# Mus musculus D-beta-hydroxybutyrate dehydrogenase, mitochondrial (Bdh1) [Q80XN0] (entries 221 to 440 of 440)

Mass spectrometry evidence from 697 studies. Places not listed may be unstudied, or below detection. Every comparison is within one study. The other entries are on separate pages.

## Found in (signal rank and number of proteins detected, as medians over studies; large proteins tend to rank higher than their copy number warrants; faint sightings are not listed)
- embryonic fibroblasts — no. 3900 of 6400 (5 studies, 2800 to 5200)
- bone marrow-derived macrophages — no. 4000 of 6400 (4 studies, 3400 to 4400)
- ovary — no. 4600 of 7900 (1 study)
- liver sinusoidal endothelial cells — no. 4300 of 6500 (1 study)
- visceral adipose tissue — no. 5500 of 8700 (1 study)

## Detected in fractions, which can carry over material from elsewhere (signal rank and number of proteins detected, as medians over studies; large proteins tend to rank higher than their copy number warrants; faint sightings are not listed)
- kidney tubular epithelial cells, mitochondria — no. 35 of 1400 (1 study)
- kidney, mitochondria — no. 64 of 1600 (1 study)
- liver, mitochondria — no. 70 of 1800 (8 studies, middle half 67 to 110)
- liver, cytoplasm — no. 140 of 6600 (1 study)
- liver, membranes — no. 110 of 3500 (1 study)
- cortical neuron soma, soma — no. 150 of 5800 (1 study)
- liver, nuclear extract — no. 190 of 6500 (1 study)
- kidney, extracted fraction — no. 120 of 2300 (1 study)
- brain, mitochondria — no. 130 of 2400 (3 studies, 120 to 180)
- intestinal organoids, mitochondria — no. 140 of 2700 (1 study)
- inferior colliculus, synaptosome-enriched P2 fraction — no. 220 of 4700 (1 study)
- striatum, synaptic membranes — no. 180 of 2700 (2 studies, 150 to 210)
- cerebral cortex, synaptosomes — no. 280 of 6400 (2 studies, 140 to 430)
- hippocampus, P2 membrane fraction — no. 200 of 2900 (1 study)
- hippocampus, autophagic vesicles — no. 160 of 1800 (1 study)
- hippocampus, synaptosomes — no. 240 of 3900 (6 studies, 120 to 340)
- cerebellar neurons, axons — no. 130 of 1100 (1 study)
- cortical neuron neurites, neurites — no. 260 of 4500 (1 study)
- striatum, synaptic mitochondria — no. 130 of 1000 (1 study)
- striatum, crude synaptosomes — no. 120 of 830 (1 study)
- striatum, synaptosomes — no. 370 of 7800 (1 study)
- cerebral cortex, synaptic membranes — no. 140 of 1100 (1 study)
- synaptosomes — no. 210 of 2300 (2 studies, 170 to 250)
- heart, membranes — no. 270 of 3800 (2 studies, 200 to 330)
- retina, membranes — no. 300 of 4200 (1 study)
- primary hepatocytes, insoluble fraction — no. 220 of 2200 (1 study)
- cortical neurons, axons — no. 170 of 1100 (1 study)
- prefrontal cortex, synaptic membranes — no. 280 of 3100 (1 study)
- hippocampus, FACS-sorted mossy fiber synaptosomes — no. 260 of 2400 (1 study)
- heart left ventricle, soluble fraction — no. 330 of 3800 (1 study)
- heart, mitochondria — no. 180 of 1100 (13 studies, middle half 150 to 240)
- retina photoreceptor segments, photoreceptor segments — no. 300 of 3000 (1 study)
- skeletal muscle, mitochondria — no. 160 of 800 (2 studies, 140 to 170)
- frontal cortex, synaptosomes — no. 310 of 3000 (1 study)
- gastrocnemius muscle, soluble fraction — no. 380 of 4300 (1 study)
- heart, decellularized extracellular matrix — no. 300 of 2600 (1 study)
- mesothelial cells, membranes — no. 460 of 6000 (1 study)
- brain, myelin — no. 200 of 1100 (2 studies, 160 to 240)
- brain and spinal cord, myelin — no. 410 of 4400 (1 study)
- brain, synaptosomes — no. 280 of 1800 (1 study)
- brain, membranes — no. 430 of 3900 (3 studies, 210 to 480)
- liver, extracellular matrix — no. 370 of 2800 (1 study)
- brain, synaptoneurosomes — no. 470 of 4300 (1 study)
- cerebral cortex, synaptoneurosomes — no. 550 of 5500 (2 studies, 420 to 690)
- heart, integral membranes — no. 280 of 1100 (1 study)
- kidney, nuclear extract — no. 750 of 7200 (1 study)
- cerebellum, synaptic membranes — no. 490 of 3000 (1 study)
- striatum synaptosomes, synaptosomes — no. 450 of 2500 (1 study)
- brain, synaptic vesicles — no. 510 of 3100 (1 study)
- forebrain, integral membranes — no. 440 of 1900 (1 study)
- hippocampus, synaptic membranes — no. 570 of 2900 (1 study)
- kidney, integral membranes — no. 440 of 1700 (1 study)
- induced regulatory T cells, cell surface — no. 580 of 2400 (1 study)
- intestine, integral membranes — no. 560 of 1900 (1 study)
- liver, nucleus — no. 700 of 2800 (1 study)
- retina outer nuclear layer, outer nuclear layer — no. 880 of 3200 (1 study)
- spinal cord, insoluble fraction — no. 1000 of 3800 (1 study)
- small intestinal epithelial cells, membranes — no. 1400 of 6400 (1 study)
- cerebral cortex, cytosol — no. 1700 of 8200 (1 study)
- brain microvessels, microvascular fragments — no. 1900 of 9100 (1 study)

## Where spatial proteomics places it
- mitochondrion — cortical neurons, liver, E14TG2a cells, RAW264.7 cells

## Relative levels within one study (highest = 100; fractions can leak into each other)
- left ventricle 100, right ventricle 45, left atrium 11, right atrium 5
- kidney 100, liver 84, brain 39
- intestinal smooth muscle 100, intestinal crypt (Paneth cell-enriched) 53, intestinal villus 48
- kidney 100, thymus 4, spleen 3, lung 1
- blastocyst 100, morula 56, 4-cell embryo 45, 8-cell embryo 45, down to MII oocytes 31
- skeletal muscle 100, muscle-tendon junction 83, tendon 22
- BV-2 cells 100, microglia 51, cultured microglia 14
- liver 100, kidney 97, brain 44
- heart 100, kidney 22, liver 17, stomach 16, down to lung 1
- dorsal spinal cord 100, paw skin 25, dorsal root ganglion 23, sciatic nerve 13

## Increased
- LPS + IL-4 stimulation vs naive [primary B cells from mouse lymph nodes, activated in culture]: 5.2x (n=3)
- LPS and IL-4 (24 h) vs naive [CD19+ B cells sorted from lymph nodes of adult C57BL/6 mice]: 2.2x (n=3)
- anti-CD40 + IL-4 (40 h) vs naive [B cells purified from lymph nodes of adult C57BL/6 mice]: 2.5x (n=3)
- anti-IgM (40 h) vs naive [B cells purified from lymph nodes of adult C57BL/6 mice]: 2.4x (n=3)
- anti-IgM + anti-CD40 (40 h) vs naive [B cells purified from lymph nodes of adult C57BL/6 mice]: 3.1x (n=3)
- anti-IgM + anti-CD40 + IL-4 (40 h) vs naive [B cells purified from lymph nodes of adult C57BL/6 mice]: 3.7x (n=3)
- anti-IgM + IL-4 (40 h) vs naive [B cells purified from lymph nodes of adult C57BL/6 mice]: 2.9x (n=3)
- voluntary wheel running vs sedentary, male mice at ZT4 [biceps femoris muscle of young mice]: 3.3x (n=3)
- voluntary wheel running vs sedentary, male mice at ZT16 [biceps femoris muscle of young mice]: 3.8x (n=3)
- voluntary wheel running vs sedentary, female mice at ZT4 [biceps femoris muscle of young mice]: 11x (n=3)
- voluntary wheel running vs sedentary, female mice at ZT16 [biceps femoris muscle of young mice]: 12x (n=3)
- blastocyst vs full-grown oocyte [blastocysts from C57BL/6J female x PWK/PhJ male mice, cultured in vitro from 8-cell embryos vs full-grown oocytes of C57BL/6J female mice]: 4.6x (n=2)
- FOXO inhibitor vs none, both under mTOR inhibitor for 5 days [single pre-implantation mouse embryos]: 2.2x (n=4)
- FOXO inhibitor vs none, both with L-carnitine under mTOR inhibitor for 5 days [single pre-implantation mouse embryos]: 2.4x (n=5)
- GATA-2 -77 enhancer mutant vs wild type [FACS-sorted blood progenitor cells from mice]: 1.9x (n=3)
- leukemia with heterozygous mutant IL7R vs control pro/pre-B cells [sorted CD45-intermediate B220-intermediate IgM-negative pro- and pre-B cell precursors from bone marrow of mice]: 1.9x (n=3)
- leukemia with homozygous mutant IL7R vs control pro/pre-B cells [sorted CD45-intermediate B220-intermediate IgM-negative pro- and pre-B cell precursors from bone marrow of mice]: 2.3x (n=3)
- 4 weeks vs 1 week of age [brain of C57BL/6J mice]: 1.5x (n=9)
- cold (6 °C) for 3 days vs thermoneutrality (30 °C) [crude mitochondrial fraction from brown adipose tissue of adult mice]: quantified only in cold 3 d (n=3)
- cold (6 °C) for 7 days vs thermoneutrality (30 °C) [crude mitochondrial fraction from brown adipose tissue of adult mice]: quantified only in cold 7 d (n=3)
- CYLD-deficient vs wild-type, day 3 of reprogramming [mouse embryonic fibroblasts and early iPSC colonies during reprogramming with Yamanaka factors]: 1.7x (n=3)
- 2i + LIF medium vs serum + LIF medium [46C mouse embryonic stem cells]: 2.5x (n=2)
- Bud23 knockout (Mck-Cre) vs Cre-negative littermate control [hearts of 26-day-old Bud23 fl/fl mice]: quantified only in Bud23 knockout (n=3)
- cardiac-specific Cox10 knockout vs wild type [heart of young mice]: 5.5x (n=5)
- TAC-induced heart failure vs sham [mitochondria isolated from hearts of adult mice]: 1.9x (n=5)
- Tfam knockout vs control [Percoll-purified mitochondria from hearts of mice]: 2.1x (n=2)
- Lrpprc knockout vs control at 7 weeks of age [Percoll-purified mitochondria from hearts of mice]: 1.8x (n=4)
- aged (24 months) vs young (2 months) [decellularized extracellular matrix of heart tissue from mice]: 3.1x (n=3)
- Rbm20-R636Q homozygous (DCM) vs wild type, both given PBS [hearts of mice]: 1.7x (n=4)
- Rbm20 P635L knock-in vs wild type [NP-40 soluble fraction of left ventricles of 14-17 week old mice]: 1.4x (n=6)
- cardiomyocyte Rhot1/2 knockout vs control, at 4 weeks of age [left ventricular heart tissue of mice with cardiomyocyte-selective Rhot1/2 deletion or controls]: 1.6x (n=6)
- 4 weeks vs 1 week of age [kidney of C57BL/6J mice]: 5.8x (n=10)
- old (20 months) vs young (3 months) [left ventricle of male C57BL/6J mice]: 2.2x (n=5)
- DEN-induced tumor vs saline-treated liver [mitochondria isolated from liver of adult C3H/HeJ mice]: 2.1x (n=8)
- IMT vs vehicle, both on a high-fat diet [liver tissue of adult male C57BL/6N mice on a high-fat diet]: 1.7x (n=3)
- high-fat diet vs chow diet, both vehicle-treated [liver tissue of adult male C57BL/6N mice on a high-fat diet vs liver tissue of adult male C57BL/6N mice on a chow diet]: 1.5x (n=3)
- IMT vs vehicle, both on a chow diet [ultrapure mitochondria isolated from liver of adult male C57BL/6N mice on a chow diet]: 1.5x (n=3)
- IMT vs vehicle, both on a high-fat diet [ultrapure mitochondria isolated from liver of adult male C57BL/6N mice on a high-fat diet]: 1.7x (n=3)
- high-fat diet alternating with ketogenic diet vs high-fat diet alone [liver of adult male C57BL/6J mice]: 1.6x (n=2)
- p62 T352A knock-in vs p62 wild type, both with hepatocyte Atg7 knockout [cytoplasmic fraction of livers from 3-month-old C57BL/6 mice]: 2x
- HCC recurrence vs no recurrence [distant normal liver tissue of mice with hepatocellular carcinoma]: 2.2x (n=7)
- high-fat diet vs normal chow diet [liver of mice]: 1.6x (n=8)
- 450 mOsm/l medium vs 350 mOsm/l control, both at 37 °C [quiescent primary lung fibroblasts from mice, grown to confluence in culture]: 1.8x (n=2)
- 32 °C vs 37 °C, both in 350 mOsm/l medium [quiescent primary lung fibroblasts from mice, grown to confluence in culture]: 2.2x (n=2)
- osmotic stress (sucrose 450 mosm/L, 24 h) vs control medium, both mock transfected [mouse embryonic fibroblast (MEF) cells]: 2.7x (n=5)
- osmotic stress (sucrose 450 mosm/L, 24 h) vs control medium, both Bpgm knockdown [mouse embryonic fibroblast (MEF) cells]: 2.4x (n=5)
- Ndufs4 knockout vs non-targeting control [allograft tumors of mouse melanoma cells grown in C57BL/6 mice]: 3.5x (n=4)
- 4F mini-oocytes (day 21) vs in vivo fully grown oocytes [oocyte-like cells (mini-oocytes) induced in culture from mouse embryonic stem cells vs fully grown oocytes collected from ovaries of mice]: 1.6x (n=3)
- old vs young [FACS-sorted muscle stem cells (satellite cells) from hindlimb muscle of mice]: 3.6x (n=8)
- E15.5 vs E14 [neocortex lysate of CD-1 mice]: 2.4x (n=3)
- postnatal day 5 vs day 2 [oocytes isolated from mouse ovaries]: 9.3x (n=6)
- 24 h 2D culture of primary hepatocytes vs whole liver [primary hepatocytes isolated from liver of adult male C57BL/6NTac mice and 2D-cultured vs liver of adult male C57BL/6NTac mice]: 2.8x (n=8)
- voluntary wheel running vs sedentary, female mice at ZT16 [quadriceps muscle of young mice]: 4.1x (n=3)
- old (20 months) vs young (3 months) [right ventricle of male C57BL/6J mice]: 3.4x (n=5)
- zygotene vs leptotene spermatocytes [sorted male germ cells from mouse testis]: 1.7x (n=3)
- 4 weeks vs 1 week of age [spleen of C57BL/6J mice]: 1.6x (n=10)
- exercise training vs sedentary [triceps muscle of mice]: 2.1x (n=5)
- old (20 months) vs young (3 months) [ventricular septum of male C57BL/6J mice]: 2.5x (n=5)

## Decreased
- smooth muscle Srf knockout vs Cre-negative control [whole aorta of Srf-floxed mice treated with tamoxifen]: 2.2x (n=6)
- rapamycin vs no rapamycin, both with anti-IgM + anti-CD40 + IL-4 [primary B cells from mouse lymph nodes, activated in culture]: 2x (n=3)
- mTOR inhibitor (5 days) vs normal E4.5 [single pre-implantation mouse embryos]: 3x (n=4)
- aged vs postnatal day 25 [brain of mice]: 3.7x (n=3)
- NAE1 knockout vs wild type [activated CD8+ T cells from mice]: 2x (n=4)
- CD3/CD28 stimulation for 48 h vs not stimulated, Foxk1 knockout [CD8+ T cells from wild-type mice]: 1.7x (n=4)
- wild-type C. rodentium-attached cells (6 dpi) vs uninfected [EpCAM+ colonic epithelial cells sorted from distal colon of C57BL/6 mice]: 1.7x (n=3)
- CRM12 C. rodentium-attached cells (6 dpi) vs uninfected [EpCAM+ colonic epithelial cells sorted from distal colon of C57BL/6 mice]: 1.5x (n=3)
- Usp30 knockout vs wild type, IL-2 maintained [in vitro activated cytotoxic T lymphocytes from mouse, maintained in IL-2]: 3.8x (n=4)
- Usp30 knockout vs wild type, both restimulated with anti-CD3 for 4.5 h [in vitro activated cytotoxic T lymphocytes from mouse, maintained in IL-2]: 3.5x (n=4)
- Usp30 knockout vs wild type, both restimulated with anti-CD3 for 4.5 h plus cycloheximide [in vitro activated cytotoxic T lymphocytes from mouse, maintained in IL-2]: 3.4x (n=4)
- 24 h of epiblast-like cell induction vs untreated [mouse embryonic stem cells (E14TG2a) differentiated towards epiblast-like cells]: 2x (n=4)
- 48 h of epiblast-like cell induction vs untreated [mouse embryonic stem cells (E14TG2a) differentiated towards epiblast-like cells]: 4.5x (n=4)
- 72 h of epiblast-like cell induction vs untreated [mouse embryonic stem cells (E14TG2a) differentiated towards epiblast-like cells]: 7.8x (n=4)
- serum/LIF steady state vs 2iL ground state [mouse E14Tg2a embryonic stem cells]: 5.6x (n=3)
- epiblast-like stem cells (72 h) vs 2iL ground state [mouse E14Tg2a embryonic stem cells]: 4.9x (n=3)
- 2iL to serum/LIF for 1 day vs 2iL [mouse E14Tg2a embryonic stem cells]: 2.7x (n=3)
- 2iL to serum/LIF for 3 days vs 2iL [mouse E14Tg2a embryonic stem cells]: 4.7x (n=3); this study has 3 more such comparisons
- epiblast-like cells (48 h differentiation) vs naive embryonic stem cells, both wild type [epiblast-like cells differentiated for 48 h from mouse J1 embryonic stem cells vs naive mouse J1 embryonic stem cells cultured in 2i/LIF]: 2x (n=3)
- Elp3 knockout vs control, both DMSO [mouse EPP2 pancreatic cancer cells with doxycycline-induced Cas9]: 1.7x (n=5)
- 50 nM rapamycin (40 h) vs DMSO in control cells [mouse EPP2 pancreatic cancer cells with doxycycline-induced Cas9]: 2.2x (n=5)
- 50 nM rapamycin (40 h) vs DMSO in Ctu1 knockout cells [mouse EPP2 pancreatic cancer cells with doxycycline-induced Cas9]: 1.5x (n=5)
- cyclopiazonic acid (36 h) vs untreated [cranial motor neurons induced from mouse embryonic stem cells]: 1.5x (n=2)
- 48 h vs 0 h [mouse embryonic stem cell-derived gastruloids]: 2.1x (n=3)
- 72 h vs 0 h [mouse embryonic stem cell-derived gastruloids]: 2x (n=3)
- 120 h vs 0 h [mouse embryonic stem cell-derived gastruloids]: 2.3x (n=3)
- Bdh1 knockout vs wild type, both ad libitum fed [mitochondria isolated from hearts of mice]: quantified only in WT ad lib (n=5)
- Bdh1 knockout vs wild type, both on intermittent time-restricted feeding [mitochondria isolated from hearts of mice]: quantified only in WT TRF (n=4)
- heterozygous Chchd10 mutant knock-in vs wild type [heart tissue of mice]: 2x (n=4)
- Rbm20 knockout vs wild type [NP-40 soluble fraction of left ventricles of 14-17 week old mice]: 1.7x (n=4)
- day 4 neutrophils vs day 0 progenitors, control cells [neutrophils differentiated from mouse Hoxb8 cells for 4 days vs mouse Hoxb8 cell-derived progenitors, before differentiation]: 1.6x (n=3)
- Kdm5b knockout pool vs wild type [immortalized adult-derived mouse microglial (IMG) cells]: 1.6x (n=3)
- Kdm5b knockout pool vs wild type, both untreated [immortalized adult-derived mouse microglial (IMG) cells]: 1.7x (n=3)
- Kdm5b knockout pool vs wild type, both with 50 mM ethanol for 24 h [immortalized adult-derived mouse microglial (IMG) cells]: 1.7x (n=3)
- Kdm5b knockout pool vs wild type, both with interleukin-4 for 24 h [immortalized adult-derived mouse microglial (IMG) cells]: 1.6x (n=3)
- Kdm5b knockout pool vs wild type, both with LPS for 24 h [immortalized adult-derived mouse microglial (IMG) cells]: 1.6x (n=3)
- wild-type Citrobacter rodentium infection vs uninfected [intestinal epithelial cells isolated from the colon of mice]: 1.3x (n=2)
- unilateral ureteral obstruction vs sham operation [kidney of adult mice]: 6.7x (n=5)
- Apc/Smad4 intestinal cancer cachexia vs wild-type littermates, females [liver of C57BL/6N-background mice]: 1.6x (n=2)
- Apc/Smad4 intestinal cancer cachexia vs wild-type littermates, males [liver of C57BL/6N-background mice]: 1.6x (n=2)
- SEKI melanoma xenograft cachexia vs tumour-free controls, females [liver of BALB/c nude mice]: 1.9x (n=2)
- SEKI melanoma xenograft cachexia vs tumour-free controls, males [liver of BALB/c nude mice]: 1.6x (n=2)
- MYC-driven hepatocellular carcinoma (MYC on) vs normal liver (MYC off) [liver of LAP-tTA/tetO-MYC mice]: 6.5x (n=9)
- 4 weeks vs 1 week of age [liver of C57BL/6J mice]: 2.2x (n=10)
- hepatocyte Tsc1 knockout with RagA GTP vs wild type [livers of adult female mice after 24 h fasting]: 1.9x (n=4)
- hepatocyte-specific Atg7 knockout vs control [cytoplasmic fraction of livers from 3-month-old C57BL/6 mice]: 1.7x
- postnatal day 15 vs day 10 [oocytes isolated from mouse ovaries]: 1.7x (n=6)
- cerulein-induced acute pancreatitis vs sham [pancreas of mice]: 1.6x (n=6)
- Pkp2 conditional knockout vs control [right ventricle of mice]: 1.7x (n=5)
- 14-week-old vs 4-week-old females [sciatic nerve of C57BL/6J mice]: 2.7x (n=3)
- homozygous R349P desmin knock-in vs wild type, type I fibers [laser-microdissected type I fibers of soleus and tibialis anterior muscle from mice]: 2.6x (n=3)
- activated (CD11a-positive) vs control (CD11a-negative) CD4+ T cells, in wild-type mice [flow-sorted splenic CD4+ T cells from Plasmodium chabaudi-infected mice at day 6 of infection]: 1.6x (n=3)

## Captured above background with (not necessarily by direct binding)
- CD5-OST pull-down vs wild-type control pull-down, not stimulated [Strep-Tactin pull-downs from short-term expanded primary CD4+ T cells of mice]: quantified only in CD5 unstimulated (n=3)
- CD5-OST pull-down vs wild-type control pull-down, anti-CD3 and anti-CD4 stimulation for 120 s [Strep-Tactin pull-downs from short-term expanded primary CD4+ T cells of mice]: quantified only in CD5 120 s (n=3)
- HA ribosome pull-down vs control without HA, sham surgery [TRAP eluates from hearts of RiboTag mice]: 2.5x (n=4)
- photocatalyst CAT-S labeling vs no-catalyst control [streptavidin pull-downs of mitochondrial proximity-labeled proteins from dissociated kidney cells of healthy C57BL/6 mice]: 4x (n=3)
- anti-Z-AAT immunoprecipitation in PiZ mice vs in wild-type mice [anti-human alpha-1 antitrypsin immunoprecipitates from livers of male C57BL/6J mice]: 6x (n=4)
- TurboID-TTP pull-down vs TurboID alone, both after epoxomicin for 4 h [streptavidin pull-downs of biotinylated proteins from mouse RAW264.7 macrophage cells expressing TurboID]: 2.1x (n=3)

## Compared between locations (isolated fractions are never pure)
- MDVs vs parental mitochondria, PINK1 knockout [Mus musculus brain]: 9.7x lower (n=3)
- brain capillary fraction vs whole brain lysate [Mus musculus]: 4.5x lower (n=4)
- cTECs vs mTECs [Mus musculus]: 1.4x lower (n=3)
- dorsal spinal cord vs dorsal root ganglia [Mus musculus]: 4.3x higher (n=6)
- BFP-positive vs reporter-negative cells [FACS-sorted cells from mouse embryonic stem cell-derived gastruloids]: 4.9x higher (n=3)
- heart vs skeletal muscle [Mus musculus]: 1.5x higher (n=4)
- crypt region (Paneth cell-enriched) vs smooth muscle [laser-capture microdissected regions of mouse small intestine]: 1.8x lower (n=3)
- kidney vs brain [Mus musculus]: 2.6x higher (n=2)
- kidney vs brain [Mus musculus]: 2.2x higher (n=2)
- kidney vs liver, ZT4 [Mus musculus nuclear extract]: 4.7x lower (n=3)
- kidney vs liver, ZT7 [Mus musculus nuclear extract]: 1.7x lower (n=3)
- kidney vs liver, ZT10 [Mus musculus nuclear extract]: 1.8x lower (n=3)
- left atrium vs left ventricle [heart tissue of mice]: 8.8x lower (n=3)
- lobule layer 8 vs lobule layer 1 [hepatocytes sorted by CD73 and E-cadherin from mouse liver]: 1.7x lower (n=5)
- liver vs brain [Mus musculus]: 2.2x higher (n=2)
- liver vs brain [Mus musculus]: 2.3x higher (n=2)
- lung vs kidney [Mus musculus]: 140x lower (n=3)
- lung vs liver, ZT7 [Mus musculus nuclear extract]: 92x lower (n=3)
- lung vs liver, ZT10 [Mus musculus nuclear extract]: 220x lower (n=3)
- pDC vs cDC2 [Mus musculus]: 1.7x lower (n=4)
- outer nuclear layer vs photoreceptor segments, in control mice [Mus musculus]: 4.3x lower (n=6)
- right atrium vs right ventricle [heart tissue of mice]: 8x lower (n=3)
- type IIb vs type I fibers [myosin-heavy-chain-immunolabeled, laser-microdissected skeletal muscle fibers from soleus and tibialis anterior of wild-type mice]: 6.3x lower (n=15)
- type IIx vs type I fibers [myosin-heavy-chain-immunolabeled, laser-microdissected skeletal muscle fibers from soleus and tibialis anterior of wild-type mice]: 3.2x lower (n=13)
- type IIx vs type IIb fibers [myosin-heavy-chain-immunolabeled, laser-microdissected skeletal muscle fibers from soleus and tibialis anterior of wild-type mice]: 2x higher (n=13)
- epithelial cell-enriched fraction vs whole jejunum tissue [Mus musculus]: 1.5x higher (n=9)
- TIS vs parental cell lysate [Mus musculus T-cell blasts]: 4.3x lower (n=3)
- tendon vs central muscle [soleus muscle of mice, dissected into parts]: 4.6x lower (n=4)